## Birc6 – Baculoviral IAP repeat-containing 6, Rattus norvegicus [A0A0G2JZ53]

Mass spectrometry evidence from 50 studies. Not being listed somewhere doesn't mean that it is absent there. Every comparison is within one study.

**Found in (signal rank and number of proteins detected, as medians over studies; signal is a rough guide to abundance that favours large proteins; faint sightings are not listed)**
- RCS cells  rank 720 of 3400 (1 study)
- primitive heart tube  rank 1100 of 7100 (1 study)
- heart primordium  rank 1200 of 7200 (1 study)
- neurointermediate lobe of pituitary  rank 1200 of 7400 (2 studies, 1200 to 1300)
- INS-1E cells  rank 1100 of 6300 (2 studies, 880 to 1400)
- intestinal fluid  rank 320 of 480 (1 study)
- frontal cortex  rank 1200 of 5800 (2 studies, 1000 to 1300)
- astrocytes  rank 1200 of 3700 (1 study)
- spermatocytes  rank 1400 of 4300 (1 study)
- thymus  rank 1300 of 3800 (1 study)
- nucleus accumbens  rank 1700 of 5900 (2 studies, 680 to 2700)
- medial amygdala  rank 1500 of 4500 (1 study)
- prostate  rank 1500 of 3900 (1 study)
- spermatids  rank 1600 of 4200 (1 study)
- Sertoli cells  rank 1600 of 4400 (1 study)
- left atrium  rank 2000 of 5600 (1 study)
- right atrium  rank 2000 of 5700 (1 study)
- cardiomyocytes  rank 1800 of 4200 (2 studies, 1600 to 1900)
- kidney  rank 2400 of 7300 (3 studies, 2400 to 2800)
- medial prefrontal cortex  rank 1900 of 4500 (1 study)
- cardiac fibroblasts  rank 1500 of 2800 (1 study)
- left ventricle  rank 2200 of 5400 (1 study)
- cortical neurons  rank 2100 of 4700 (1 study)
- brain  rank 2400 of 6100 (2 studies, 2300 to 2500)
- INS-1 cells  rank 2200 of 5000 (1 study)
- right ventricle  rank 2300 of 5300 (1 study)
- liver  rank 2000 of 3800 (6 studies, 780 to 2800)
- NR8383 cells  rank 2500 of 6000 (1 study)
- heart left ventricle  rank 2000 of 3400 (1 study)
- lung  rank 3000 of 7600 (2 studies, 2400 to 3500)
- cardiomyocyte-neuron co-culture  rank 1700 of 2500 (1 study)
- testis  rank 2300 of 4400 (2 studies, 2100 to 2400)
- cultured neuronal cells  rank 2700 of 6300 (1 study)
- heart  rank 2800 of 6500 (2 studies, 1900 to 3600)
- hippocampus  rank 2600 of 5600 (5 studies, 1300 to 3400)
- cerebral cortex  rank 2400 of 3900 (1 study)
- spinal cord  rank 3200 of 6700 (2 studies, 3000 to 3400)
- cerebellar white matter  rank 2900 of 4900 (1 study)
- submandibular gland  rank 3000 of 4700 (1 study)
- R28 cells  rank 2900 of 4200 (1 study)
- cerebellum molecular layer  rank 3200 of 5100 (1 study)
- bone marrow mesenchymal stromal cells  rank 4200 of 7300 (1 study)

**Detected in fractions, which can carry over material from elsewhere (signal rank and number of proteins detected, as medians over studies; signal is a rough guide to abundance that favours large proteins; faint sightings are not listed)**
- L6 myoblasts, membranes  rank 300 of 6200 (1 study)
- INS-1E cells, cytoplasm  rank 640 of 6800 (1 study)
- frontal cortex, synaptosomes  rank 1600 of 6700 (1 study)
- liver, microsomes  rank 1500 of 5400 (1 study)

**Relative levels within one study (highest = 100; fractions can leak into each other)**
- kidney 100, testis 96, lung 87, skeletal muscle 49
- fractions of INS-1E cells: cytoplasm 100, whole 30, nucleus 5, membranes 4

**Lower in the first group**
- 3 days of differentiation vs undifferentiated myoblasts — membrane-enriched fraction of rat L6 myoblast cell line differentiated into myotubes — 1.3-fold (n=3)
- 7-day myotubes vs undifferentiated myoblasts — membrane-enriched fraction of rat L6 myoblast cell line differentiated into myotubes — 1.7-fold (n=3)
- Torin1 vs untreated, wild type — rat RCS chondrosarcoma cells — 1.6-fold (n=4)

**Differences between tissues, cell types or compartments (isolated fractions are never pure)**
- cytoplasm vs total lysate — Rattus norvegicus INS-1E cells — 2.6-fold higher (n=3)
- membrane fraction vs total lysate — Rattus norvegicus INS-1E cells — 9.9-fold lower (n=3)
- nucleus vs total lysate — Rattus norvegicus INS-1E cells — 6-fold lower (n=3)
- leg muscle vs kidney — Rattus norvegicus — 1.7-fold lower (n=4)